== DL4250W (At4g16450), Arabidopsis thaliana ==

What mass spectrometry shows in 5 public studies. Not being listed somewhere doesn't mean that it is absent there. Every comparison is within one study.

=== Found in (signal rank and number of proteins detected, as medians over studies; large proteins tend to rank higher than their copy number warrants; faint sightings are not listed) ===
seed; rank 890 of 7800 (1 study)

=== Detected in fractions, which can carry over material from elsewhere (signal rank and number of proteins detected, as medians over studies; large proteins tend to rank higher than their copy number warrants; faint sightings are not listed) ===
leaf, thylakoid membranes; rank 270 of 2000 (1 study)
inflorescence, nuclei-enriched extract; rank 760 of 3200 (1 study)

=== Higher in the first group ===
6-day-old Arabidopsis thaliana Col-0 seedlings; lincomycin vs untreated, in Col-0: 1.5-fold (n=3)

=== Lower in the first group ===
rof2 mutant Arabidopsis thaliana seedlings vs wild-type Arabidopsis thaliana seedlings; rof2 mutant vs wild type, both after heat acclimation at 37 °C: quantified only in WT heat (n=3)
rof1 rof2 double mutant Arabidopsis thaliana seedlings vs wild-type Arabidopsis thaliana seedlings; rof1 rof2 double mutant vs wild type, both after heat acclimation at 37 °C: 3.1-fold (n=3)